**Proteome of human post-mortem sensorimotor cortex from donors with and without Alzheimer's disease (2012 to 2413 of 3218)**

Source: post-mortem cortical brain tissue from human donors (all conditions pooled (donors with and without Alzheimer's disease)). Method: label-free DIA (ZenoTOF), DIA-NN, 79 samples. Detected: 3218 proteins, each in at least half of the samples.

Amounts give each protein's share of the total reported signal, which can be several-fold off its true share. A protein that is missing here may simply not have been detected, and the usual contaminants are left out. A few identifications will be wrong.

SAE1 [Q9UBE0]: 44 ppm, seen in 78 of 79; GBA1 [P04062]: 44 ppm, seen in 72 of 79; PKP4 [Q99569]: 44 ppm; TARS1 [P26639]: 44 ppm; CNN3 [Q15417]: 44 ppm, seen in 78 of 79; MMUT [P22033]: 44 ppm; ACSL3 [O95573]: 44 ppm, seen in 77 of 79; DPP10 [Q8N608]: 44 ppm; ETF1 [P62495]: 43 ppm; UBE2R2 [Q712K3]: 43 ppm, seen in 61 of 79; TRAPPC9 [Q96Q05]: 43 ppm, seen in 72 of 79; SRGAP2 [O75044]: 43 ppm; U2AF1 [Q01081]: 43 ppm, seen in 66 of 79; OPA3 [Q9H6K4]: 43 ppm, seen in 78 of 79; USP9X [Q93008]: 43 ppm.
ANKMY2 [Q8IV38]: 43 ppm; LHPP [Q9H008]: 43 ppm, seen in 76 of 79; ATP2B3 [Q16720]: 43 ppm, seen in 78 of 79; CRACDL [Q6NV74]: 43 ppm; EHD2 [Q9NZN4]: 43 ppm, seen in 78 of 79; CPT2 [P23786]: 43 ppm, seen in 78 of 79; GMPR2 [Q9P2T1]: 43 ppm; AGT [P01019]: 43 ppm; ITPK1 [Q13572]: 43 ppm; EIF3L [Q9Y262]: 43 ppm, seen in 78 of 79; SNAP29 [O95721]: 43 ppm, seen in 71 of 79; GMPS [P49915]: 42 ppm, seen in 78 of 79; DHX30 [Q7L2E3]: 42 ppm, seen in 75 of 79; MRPS25 [P82663]: 42 ppm, seen in 64 of 79; IGHM [P01871]: 42 ppm, seen in 74 of 79.
CACNA2D2 [Q9NY47]: 42 ppm, seen in 61 of 79; CORO7 [P57737]: 42 ppm, seen in 71 of 79; TSG101 [Q99816]: 42 ppm; WDR82 [Q6UXN9]: 42 ppm, seen in 74 of 79; CAT [P04040]: 42 ppm, seen in 77 of 79; DMD [P11532]: 42 ppm, seen in 74 of 79; NUDT11 [Q96G61]: 42 ppm, seen in 57 of 79; FKBP8 [Q14318]: 42 ppm, seen in 77 of 79; SLC4A10 [Q6U841]: 42 ppm, seen in 66 of 79; CRTAC1 [Q9NQ79]: 42 ppm, seen in 75 of 79; SHFL [Q9NUL5]: 42 ppm, seen in 50 of 79; RPL37A [P61513]: 42 ppm; RFK [Q969G6]: 42 ppm, seen in 65 of 79; PREP [P48147]: 42 ppm, seen in 75 of 79; CBR3 [O75828]: 42 ppm.
SLC32A1 [Q9H598]: 42 ppm, seen in 54 of 79; GNG5 [P63218]: 42 ppm, seen in 60 of 79; LSM12 [Q3MHD2]: 42 ppm, seen in 69 of 79; MTCH1 [Q9NZJ7]: 42 ppm, seen in 75 of 79; ADGRL1 [O94910]: 41 ppm, seen in 75 of 79; SYNE1 [Q8NF91]: 41 ppm, seen in 77 of 79; MTSS2 [Q765P7]: 41 ppm, seen in 76 of 79; TSTD1 [Q8NFU3]: 41 ppm, seen in 76 of 79; BPNT1 [O95861]: 41 ppm, seen in 77 of 79; RUNDC3A [Q59EK9]: 41 ppm, seen in 73 of 79; MRPL22 [Q9NWU5]: 41 ppm, seen in 69 of 79; HNRNPF [P52597]: 41 ppm, seen in 76 of 79; CPEB2 [Q7Z5Q1]: 41 ppm; REEP2 [Q9BRK0]: 41 ppm, seen in 76 of 79; ASAP1 [Q9ULH1]: 41 ppm, seen in 78 of 79.
DEK [P35659]: 41 ppm, seen in 66 of 79; CHMP5 [Q9NZZ3]: 41 ppm, seen in 59 of 79; CD44 [P16070]: 41 ppm, seen in 69 of 79; MAP7D1 [Q3KQU3]: 41 ppm; XPO7 [Q9UIA9]: 41 ppm, seen in 73 of 79; FARP1 [Q9Y4F1]: 41 ppm; TANGO2 [Q6ICL3]: 41 ppm, seen in 61 of 79; NUDT2 [P50583]: 41 ppm, seen in 78 of 79; IPO7 [O95373]: 41 ppm; OGN [P20774]: 41 ppm, seen in 58 of 79; PRMT1 [Q99873]: 41 ppm, seen in 75 of 79; PSMD8 [P48556]: 41 ppm; EIPR1 [Q53HC9]: 41 ppm; SORBS2 [O94875]: 41 ppm, seen in 75 of 79; TPR [P12270]: 41 ppm, seen in 77 of 79.
SCARB2 [Q14108]: 41 ppm, seen in 71 of 79; RIMS1 [Q86UR5]: 40 ppm; TBC1D17 [Q9HA65]: 40 ppm, seen in 78 of 79; MAT2B [Q9NZL9]: 40 ppm; EPHA4 [P54764]: 40 ppm, seen in 76 of 79; SH2B1 [Q9NRF2]: 40 ppm, seen in 54 of 79; PDPK1 [O15530]: 40 ppm; CHN1 [P15882]: 40 ppm, seen in 76 of 79; SLC25A25 [Q6KCM7]: 40 ppm, seen in 70 of 79; NT5C [Q8TCD5]: 40 ppm, seen in 61 of 79; MTMR10 [Q9NXD2]: 40 ppm, seen in 53 of 79; CHL1 [O00533]: 40 ppm, seen in 77 of 79; RABGAP1 [Q9Y3P9]: 40 ppm, seen in 77 of 79; EWSR1 [Q01844]: 40 ppm; SUB1 [P53999]: 40 ppm, seen in 75 of 79.
ATAT1 [Q5SQI0]: 40 ppm; THOP1 [P52888]: 40 ppm, seen in 76 of 79; ACOX1 [Q15067]: 40 ppm, seen in 75 of 79; Mgu [P10746]: 40 ppm, seen in 76 of 79; MOB2 [Q70IA6]: 40 ppm, seen in 74 of 79; TAOK1 [Q7L7X3]: 40 ppm; FGF1 [P05230]: 40 ppm, seen in 72 of 79; LIN7C [Q9NUP9]: 40 ppm; MBNL1 [Q9NR56]: 39 ppm, seen in 78 of 79; CCAR2 [Q8N163]: 39 ppm; RO60 [P10155]: 39 ppm; BUB3 [O43684]: 39 ppm; NF1 [P21359]: 39 ppm, seen in 67 of 79; RAB24 [Q969Q5]: 39 ppm, seen in 59 of 79; OTUD6B [Q8N6M0]: 39 ppm, seen in 57 of 79.
AGAP1 [Q9UPQ3]: 39 ppm; FAM98A [Q8NCA5]: 39 ppm; CCDC177 [Q9NQR7]: 39 ppm, seen in 78 of 79; TOMM20 [Q15388]: 39 ppm, seen in 50 of 79; NISCH [Q9Y2I1]: 39 ppm; DDHD2 [O94830]: 39 ppm, seen in 73 of 79; RIC8A [Q9NPQ8]: 39 ppm; VPS25 [Q9BRG1]: 39 ppm, seen in 73 of 79; FDX2 [Q6P4F2]: 39 ppm, seen in 65 of 79; NIT2 [Q9NQR4]: 39 ppm; SPR [P35270]: 39 ppm; SDF2 [Q99470]: 39 ppm, seen in 70 of 79; TRIM36 [Q9NQ86]: 39 ppm, seen in 75 of 79; NGEF [Q8N5V2]: 39 ppm, seen in 75 of 79; DFFA [O00273]: 39 ppm, seen in 74 of 79.
BTBD8 [Q5XKL5]: 39 ppm, seen in 68 of 79; PSMD5 [Q16401]: 39 ppm; SPATA20 [Q8TB22]: 39 ppm, seen in 65 of 79; VAC14 [Q08AM6]: 39 ppm; MRPL39 [Q9NYK5]: 39 ppm, seen in 43 of 79; PLCD3 [Q8N3E9]: 39 ppm; NUDT16 [Q96DE0]: 39 ppm; PLXNA1 [Q9UIW2]: 39 ppm, seen in 78 of 79; TRNT1 [Q96Q11]: 39 ppm, seen in 78 of 79; TDRKH [Q9Y2W6]: 39 ppm, seen in 48 of 79; EIF3H [O15372]: 39 ppm; COASY [Q13057]: 39 ppm, seen in 78 of 79; NUDT9 [Q9BW91]: 39 ppm, seen in 68 of 79; ATXN10 [Q9UBB4]: 39 ppm, seen in 74 of 79; KPNA6 [O60684]: 38 ppm, seen in 78 of 79.
SFXN5 [Q8TD22]: 38 ppm, seen in 60 of 79; SHC3 [Q92529]: 38 ppm; BCAM [P50895]: 38 ppm, seen in 60 of 79; KPNA4 [O00629]: 38 ppm; CLINT1 [Q14677]: 38 ppm, seen in 74 of 79; EEA1 [Q15075]: 38 ppm, seen in 78 of 79; CD200 [P41217]: 38 ppm, seen in 71 of 79; U2AF2 [P26368]: 38 ppm, seen in 74 of 79; SH3KBP1 [Q96B97]: 38 ppm, seen in 77 of 79; ILK [Q13418]: 38 ppm; KATNAL1 [Q9BW62]: 38 ppm, seen in 78 of 79; EIF3J [O75822]: 38 ppm, seen in 78 of 79; PI4KA [P42356]: 38 ppm, seen in 74 of 79; MRPS26 [Q9BYN8]: 38 ppm, seen in 70 of 79; COPE [O14579]: 38 ppm.
CA1 [P00915]: 38 ppm, seen in 77 of 79; DGKB [Q9Y6T7]: 38 ppm, seen in 68 of 79; NMT1 [P30419]: 38 ppm, seen in 74 of 79; TTC7B [Q86TV6]: 38 ppm, seen in 78 of 79; EXOC6B [Q9Y2D4]: 37 ppm, seen in 67 of 79; UBAC1 [Q9BSL1]: 37 ppm, seen in 74 of 79; GATM [P50440]: 37 ppm; CAPG [P40121]: 37 ppm, seen in 77 of 79; ETHE1 [O95571]: 37 ppm, seen in 73 of 79; SF3B2 [Q13435]: 37 ppm, seen in 69 of 79; PRPSAP1 [Q14558]: 37 ppm, seen in 78 of 79; MICAL3 [Q7RTP6]: 37 ppm, seen in 78 of 79; MAP2K2 [P36507]: 37 ppm; STAMBP [O95630]: 37 ppm, seen in 65 of 79; ISCA1 [Q9BUE6]: 37 ppm, seen in 78 of 79.
COX7A1 [P24310]: 37 ppm, seen in 66 of 79; ABCE1 [P61221]: 37 ppm, seen in 77 of 79; ZYX [Q15942]: 37 ppm; RAE1 [P78406]: 37 ppm, seen in 76 of 79; ARFGAP2 [Q8N6H7]: 37 ppm; SORT1 [Q99523]: 37 ppm, seen in 76 of 79; CHMP6 [Q96FZ7]: 37 ppm, seen in 78 of 79; SDSL [Q96GA7]: 37 ppm, seen in 69 of 79; SLC7A14 [Q8TBB6]: 37 ppm, seen in 52 of 79; TIAL1 [Q01085]: 37 ppm; TNPO3 [Q9Y5L0]: 37 ppm, seen in 58 of 79; B2M [P61769]: 37 ppm, seen in 60 of 79; CPNE4 [Q96A23]: 37 ppm; CCDC22 [O60826]: 37 ppm; RAB39B [Q96DA2]: 37 ppm, seen in 69 of 79.
NAPEPLD [Q6IQ20]: 37 ppm, seen in 75 of 79; APEX1 [P27695]: 37 ppm, seen in 71 of 79; ATAD1 [Q8NBU5]: 37 ppm, seen in 74 of 79; EIF3E [P60228]: 37 ppm; EARS2 [Q5JPH6]: 37 ppm, seen in 63 of 79; PNPT1 [Q8TCS8]: 37 ppm; GPC1 [P35052]: 36 ppm, seen in 69 of 79; PEPD [P12955]: 36 ppm, seen in 71 of 79; GET4 [Q7L5D6]: 36 ppm, seen in 76 of 79; BZW1 [Q7L1Q6]: 36 ppm; ANKFY1 [Q9P2R3]: 36 ppm; RPA2 [P15927]: 36 ppm, seen in 77 of 79; FN3KRP [Q9HA64]: 36 ppm, seen in 70 of 79; CSNK1A1 [P48729]: 36 ppm, seen in 75 of 79; PPIH [O43447]: 36 ppm, seen in 67 of 79.
TKFC [Q3LXA3]: 36 ppm; GABBR2 [O75899]: 36 ppm, seen in 70 of 79; CELF1 [Q92879]: 36 ppm, seen in 77 of 79; TNC [P24821]: 36 ppm, seen in 72 of 79; IQSEC2 [Q5JU85]: 36 ppm; MCAM [P43121]: 36 ppm, seen in 68 of 79; LGALSL [Q3ZCW2]: 36 ppm, seen in 76 of 79; CCNY [Q8ND76]: 36 ppm; CAB39L [Q9H9S4]: 36 ppm, seen in 77 of 79; MSI2 [Q96DH6]: 36 ppm, seen in 71 of 79; NUDCD2 [Q8WVJ2]: 36 ppm; PRKAA1 [Q13131]: 36 ppm; TOP1 [P11387]: 36 ppm, seen in 74 of 79; EIF3D [O15371]: 36 ppm, seen in 73 of 79; CLIC1 [O00299]: 35 ppm, seen in 75 of 79.
ZC3H15 [Q8WU90]: 35 ppm, seen in 46 of 79; AIFM3 [Q96NN9]: 35 ppm, seen in 76 of 79; ACADS [P16219]: 35 ppm, seen in 78 of 79; NOP56 [O00567]: 35 ppm, seen in 76 of 79; C1orf198 [Q9H425]: 35 ppm, seen in 78 of 79; MARK1 [Q9P0L2]: 35 ppm, seen in 78 of 79; FNTA [P49354]: 35 ppm, seen in 78 of 79; GMPPB [Q9Y5P6]: 35 ppm; PRR36 [Q9H6K5]: 35 ppm, seen in 76 of 79; CUL4B [Q13620]: 35 ppm; AIMP2 [Q13155]: 35 ppm, seen in 77 of 79; GPRIN1 [Q7Z2K8]: 35 ppm, seen in 78 of 79; HSP90AA4P [Q58FG1]: 35 ppm, seen in 75 of 79; PPP1R21 [Q6ZMI0]: 35 ppm, seen in 78 of 79; ASTN1 [O14525]: 35 ppm, seen in 57 of 79.
THYN1 [Q9P016]: 35 ppm, seen in 75 of 79; TARS3 [A2RTX5]: 35 ppm, seen in 75 of 79; TMPO [P42167]: 35 ppm, seen in 78 of 79; TINAGL1 [Q9GZM7]: 35 ppm, seen in 74 of 79; NCOA7 [Q8NI08]: 35 ppm; LZIC [Q8WZA0]: 35 ppm, seen in 76 of 79; ARF6 [P62330]: 35 ppm, seen in 77 of 79; PTGR2 [Q8N8N7]: 34 ppm, seen in 76 of 79; RAB9A [P51151]: 34 ppm, seen in 72 of 79; CCS [O14618]: 34 ppm, seen in 78 of 79; RDH13 [Q8NBN7]: 34 ppm, seen in 76 of 79; SYT3 [Q9BQG1]: 34 ppm, seen in 59 of 79; UFD1 [Q92890]: 34 ppm, seen in 69 of 79; CAMK1 [Q14012]: 34 ppm; PRXL2B [Q8TBF2]: 34 ppm, seen in 78 of 79.
CRK [P46108]: 34 ppm; FAM177A1 [Q8N128]: 34 ppm, seen in 75 of 79; ARHGAP39 [Q9C0H5]: 34 ppm, seen in 55 of 79; ANK1 [P16157]: 34 ppm; PLCXD3 [Q63HM9]: 34 ppm, seen in 76 of 79; LAMTOR2 [Q9Y2Q5]: 34 ppm, seen in 60 of 79; LAMC1 [P11047]: 34 ppm, seen in 76 of 79; CPE [P16870]: 34 ppm, seen in 74 of 79; KIF3B [O15066]: 34 ppm, seen in 77 of 79; SLC25A18 [Q9H1K4]: 34 ppm, seen in 59 of 79; LMNB1 [P20700]: 34 ppm, seen in 75 of 79; PNPLA8 [Q9NP80]: 34 ppm, seen in 78 of 79; PRKAR1B [P31321]: 34 ppm; NUMA1 [Q14980]: 34 ppm; EXOC2 [Q96KP1]: 34 ppm, seen in 78 of 79.
GCA [P28676]: 34 ppm, seen in 77 of 79; NID2 [Q14112]: 34 ppm; GJA1 [P17302]: 34 ppm, seen in 65 of 79; CYRIA [Q9H0Q0]: 34 ppm, seen in 78 of 79; MRPS28 [Q9Y2Q9]: 34 ppm, seen in 76 of 79; ELMO1 [Q92556]: 34 ppm; FLII [Q13045]: 34 ppm, seen in 74 of 79; LSM8 [O95777]: 34 ppm, seen in 67 of 79; ALDH3A2 [P51648]: 34 ppm, seen in 72 of 79; CYLD [Q9NQC7]: 33 ppm, seen in 64 of 79; NBEA [Q8NFP9]: 33 ppm, seen in 72 of 79; APPL2 [Q8NEU8]: 33 ppm, seen in 77 of 79; WNK1 [Q9H4A3]: 33 ppm; DAG1 [Q14118]: 33 ppm, seen in 75 of 79; GGH [Q92820]: 33 ppm, seen in 76 of 79.
VPS52 [Q8N1B4]: 33 ppm, seen in 76 of 79; TMSB10 [P63313]: 33 ppm, seen in 50 of 79; PPFIA2 [O75334]: 33 ppm; PPM1E [Q8WY54]: 33 ppm, seen in 76 of 79; CACNB1 [Q02641]: 33 ppm, seen in 77 of 79; UBA2 [Q9UBT2]: 33 ppm; TNS1 [Q9HBL0]: 33 ppm; PPP1CC [P36873]: 33 ppm; ERO1A [Q96HE7]: 33 ppm, seen in 76 of 79; UBXN1 [Q04323]: 33 ppm; MFN2 [O95140]: 33 ppm, seen in 77 of 79; ITGAV [P06756]: 33 ppm, seen in 76 of 79; CPSF6 [Q16630]: 33 ppm, seen in 75 of 79; MRPL58 [Q14197]: 33 ppm, seen in 71 of 79; QPRT [Q15274]: 32 ppm, seen in 72 of 79.
HABP4 [Q5JVS0]: 32 ppm, seen in 76 of 79; TMED8 [Q6PL24]: 32 ppm, seen in 69 of 79; FLNC [Q14315]: 32 ppm, seen in 67 of 79; CRBN [Q96SW2]: 32 ppm, seen in 70 of 79; NUDT5 [Q9UKK9]: 32 ppm, seen in 66 of 79; NUDT4 [Q9NZJ9]: 32 ppm; VPS28 [Q9UK41]: 32 ppm, seen in 60 of 79; DYNLT1 [P63172]: 32 ppm, seen in 74 of 79; PLCL2 [Q9UPR0]: 32 ppm, seen in 68 of 79; CARMIL2 [Q6F5E8]: 32 ppm, seen in 67 of 79; EXOC5 [O00471]: 32 ppm, seen in 73 of 79; PTPRE [P23469]: 32 ppm, seen in 62 of 79; TRIM25 [Q14258]: 32 ppm, seen in 66 of 79; C2CD4C [Q8TF44]: 32 ppm, seen in 63 of 79; SRRT [Q9BXP5]: 32 ppm, seen in 78 of 79.
VPS53 [Q5VIR6]: 32 ppm; EIF2S2 [P20042]: 32 ppm; GTF2I [P78347]: 32 ppm, seen in 78 of 79; MRPL4 [Q9BYD3]: 32 ppm, seen in 54 of 79; PPOX [P50336]: 32 ppm; SKIC3 [Q6PGP7]: 32 ppm, seen in 62 of 79; CALCOCO1 [Q9P1Z2]: 31 ppm, seen in 75 of 79; CENPV [Q7Z7K6]: 31 ppm, seen in 70 of 79; RABGEF1 [Q9UJ41]: 31 ppm, seen in 76 of 79; PRODH [O43272]: 31 ppm, seen in 74 of 79; RBM4 [Q9BWF3]: 31 ppm, seen in 77 of 79; TRAPPC1 [Q9Y5R8]: 31 ppm, seen in 78 of 79; TMT1A [Q9H8H3]: 31 ppm, seen in 62 of 79; HTT [P42858]: 31 ppm, seen in 78 of 79; COPZ1 [P61923]: 31 ppm, seen in 77 of 79.
ASRGL1 [Q7L266]: 31 ppm, seen in 71 of 79; HSPA13 [P48723]: 31 ppm, seen in 77 of 79; LYRM9 [A8MSI8]: 31 ppm, seen in 51 of 79; PRCP [P42785]: 31 ppm, seen in 76 of 79; KIFAP3 [Q92845]: 31 ppm, seen in 75 of 79; STMN2 [Q93045]: 31 ppm, seen in 77 of 79; MYDGF [Q969H8]: 31 ppm, seen in 65 of 79; HYCC2 [Q8IXS8]: 31 ppm, seen in 77 of 79; AARSD1 [Q9BTE6]: 31 ppm; CAVIN2 [O95810]: 31 ppm, seen in 68 of 79; SETD7 [Q8WTS6]: 31 ppm, seen in 60 of 79; SEC24B [O95487]: 31 ppm, seen in 74 of 79; SYAP1 [Q96A49]: 31 ppm, seen in 66 of 79; DKK3 [Q9UBP4]: 31 ppm, seen in 70 of 79; TCERG1 [O14776]: 31 ppm, seen in 64 of 79.
ERH [P84090]: 31 ppm, seen in 78 of 79; SEPTIN10 [Q9P0V9]: 31 ppm, seen in 76 of 79; NDUFB2 [O95178]: 31 ppm, seen in 73 of 79; RDH14 [Q9HBH5]: 30 ppm, seen in 78 of 79; PELO [Q9BRX2]: 30 ppm, seen in 75 of 79; FAM171A2 [A8MVW0]: 30 ppm, seen in 58 of 79; PCYOX1L [Q8NBM8]: 30 ppm, seen in 77 of 79; RYR2 [Q92736]: 30 ppm, seen in 78 of 79; OLFM3 [Q96PB7]: 30 ppm, seen in 76 of 79; SF3B1 [O75533]: 30 ppm, seen in 76 of 79; LNPK [Q9C0E8]: 30 ppm, seen in 67 of 79; ARHGEF11 [O15085]: 30 ppm, seen in 77 of 79; PRUNE2 [Q8WUY3]: 30 ppm, seen in 78 of 79; ASPA [P45381]: 30 ppm, seen in 70 of 79; ABHD14B [Q96IU4]: 30 ppm, seen in 77 of 79.
KAZN [Q674X7]: 30 ppm, seen in 71 of 79; RNPS1 [Q15287]: 30 ppm; RPA1 [P27694]: 30 ppm, seen in 78 of 79; RBSN [Q9H1K0]: 30 ppm, seen in 72 of 79; MRPS31 [Q92665]: 30 ppm, seen in 67 of 79; SYNM [O15061]: 30 ppm, seen in 70 of 79; UBXN4 [Q92575]: 30 ppm, seen in 54 of 79; FGFR1OP2 [Q9NVK5]: 30 ppm, seen in 61 of 79; PPP1R11 [O60927]: 30 ppm, seen in 49 of 79; APLP1 [P51693]: 30 ppm, seen in 71 of 79; IGKV3-20 [P01619]: 30 ppm, seen in 49 of 79; STK24 [Q9Y6E0]: 30 ppm; CALB1 [P05937]: 30 ppm, seen in 64 of 79; TRA2A [Q13595]: 30 ppm, seen in 77 of 79; QNG1 [Q5T6V5]: 30 ppm, seen in 77 of 79.
TECR [Q9NZ01]: 30 ppm, seen in 70 of 79; HDGF [P51858]: 30 ppm, seen in 71 of 79; TXN [P10599]: 30 ppm, seen in 50 of 79; FKBP5 [Q13451]: 30 ppm, seen in 76 of 79; GMFG [O60234]: 30 ppm, seen in 66 of 79; VPS33B [Q9H267]: 30 ppm, seen in 74 of 79; ACSL4 [O60488]: 29 ppm, seen in 61 of 79; TAX1BP3 [O14907]: 29 ppm, seen in 75 of 79; RAB3GAP2 [Q9H2M9]: 29 ppm, seen in 76 of 79; STK38L [Q9Y2H1]: 29 ppm, seen in 74 of 79; SEC13 [P55735]: 29 ppm, seen in 72 of 79; TBCD [Q9BTW9]: 29 ppm; FLNB [O75369]: 29 ppm, seen in 78 of 79; CCDC124 [Q96CT7]: 29 ppm, seen in 55 of 79; BLOC1S2 [Q6QNY1]: 29 ppm, seen in 74 of 79.
RAP1B [P61224]: 29 ppm, seen in 45 of 79; FDX1 [P10109]: 29 ppm, seen in 65 of 79; UBE2V1 [Q13404]: 29 ppm, seen in 59 of 79; SLC6A1 [P30531]: 29 ppm, seen in 58 of 79; DPP3 [Q9NY33]: 29 ppm, seen in 63 of 79; NUCKS1 [Q9H1E3]: 29 ppm, seen in 74 of 79; ZC2HC1A [Q96GY0]: 29 ppm, seen in 76 of 79; TRAPPC5 [Q8IUR0]: 29 ppm, seen in 70 of 79; SCG3 [Q8WXD2]: 29 ppm, seen in 70 of 79; GFUS [Q13630]: 29 ppm, seen in 63 of 79; SNX17 [Q15036]: 29 ppm, seen in 78 of 79; TTLL12 [Q14166]: 29 ppm, seen in 75 of 79; GNG13 [Q9P2W3]: 29 ppm, seen in 73 of 79; PCDH9 [Q9HC56]: 29 ppm, seen in 75 of 79; S100A9 [P06702]: 28 ppm, seen in 54 of 79.
OXSR1 [O95747]: 28 ppm; ACIN1 [Q9UKV3]: 28 ppm, seen in 78 of 79; FAIM2 [Q9BWQ8]: 28 ppm, seen in 67 of 79; SWAP70 [Q9UH65]: 28 ppm, seen in 53 of 79; USP46 [P62068]: 28 ppm, seen in 78 of 79; PPP2CA [P67775]: 28 ppm, seen in 68 of 79; DENR [O43583]: 28 ppm, seen in 59 of 79; TSC2 [P49815]: 28 ppm, seen in 70 of 79; SERPINB9 [P50453]: 28 ppm, seen in 78 of 79; CAST [P20810]: 28 ppm, seen in 69 of 79; HTATIP2 [Q9BUP3]: 28 ppm, seen in 75 of 79; HSPB6 [O14558]: 28 ppm, seen in 75 of 79.